Homo sapiens DAZ-associated protein 2 (DAZAP2) [Q15038]

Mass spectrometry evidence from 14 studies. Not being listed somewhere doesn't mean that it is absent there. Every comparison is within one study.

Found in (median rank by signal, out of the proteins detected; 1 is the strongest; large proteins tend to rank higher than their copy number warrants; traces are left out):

HEK293T cells [no. 4100 of 6300 (3 studies, 3200 to 4600)]
Flp-In 293 cells [no. 5000 of 7700 (1 study)]
colorectal tumor [no. 5800 of 10000 (1 study)]

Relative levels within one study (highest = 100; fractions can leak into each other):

haematopoietic and lymphoid cancer cell lines 100, prostate cancer cell lines 88, skin cancer cell lines 58, liver cancer cell lines 53, down to autonomic ganglia cancer cell lines 21
Jurkat cells 100, CAL-33 cells 30, HEK293T cells 18, SK-N-AS cells 7

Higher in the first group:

human HFFF-TERT fibroblasts | MG132 (from 2 h after infection) vs no MG132, in vaccinia virus infection at 12 h | 2.1x (n=3)
H9 human embryonic stem cells differentiating into induced neurons by NGN2 induction | day 4 vs day 0 of neuronal differentiation | 2.2x (n=2)
H9 human embryonic stem cells differentiating into induced neurons by NGN2 induction | day 6 vs day 0 of neuronal differentiation | 2.6x (n=2)
H9 human embryonic stem cells differentiating into induced neurons by NGN2 induction | day 8 vs day 0 of neuronal differentiation | 2.8x (n=2)
H9 human embryonic stem cells differentiating into induced neurons by NGN2 induction | day 10 vs day 0 of neuronal differentiation | 2.5x (n=2)
H9 human embryonic stem cells differentiating into induced neurons by NGN2 induction | day 12 vs day 0 of neuronal differentiation | 3.1x (n=2)

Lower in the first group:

human A549 lung epithelial cells | A. baumannii outer membrane vesicles (100 μg/ml, 3 h) vs PBS | 1.9x (n=5)
human HFFF-TERT fibroblasts | vaccinia virus 8 h vs 18 h mock | 1.8x (n=3)
human HFFF-TERT fibroblasts | vaccinia virus 12 h vs 18 h mock | 2.6x (n=3)
human HFFF-TERT fibroblasts | vaccinia virus 18 h vs 18 h mock | 4x (n=3)
human NCI-H1944 lung adenocarcinoma cells | IFN-γ (48 h) vs no IFN-γ, both with negative control siRNA | 1.4x (n=3)
human NCI-H1944 lung adenocarcinoma cells | IFN-γ (48 h) vs no IFN-γ, both with PTP4A1 siRNA | 1.7x (n=3)
human PANC-1 pancreatic cancer cells | PRLX-93936 (500 nM, 10 h) vs DMSO | 2.3x (n=3)
human ReNcell neural stem cells differentiated into neurons | day 18 vs day 0 of neuronal induction, 2D culture | 2.8x (n=2)

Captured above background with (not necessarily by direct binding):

streptavidin pull-downs of biotinylated proteins from human T-REx Flp-In HEK293 cells expressing Flag-miniTurbo | miniTurbo-NEDD4-1 proximity labeling vs miniTurbo alone | quantified only in NEDD4-1 bait (n=2)

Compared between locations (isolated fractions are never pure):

Homo sapiens CD4+ T cells | membrane/organelle fraction vs cytosol, resting cells | 3.1x lower (n=3)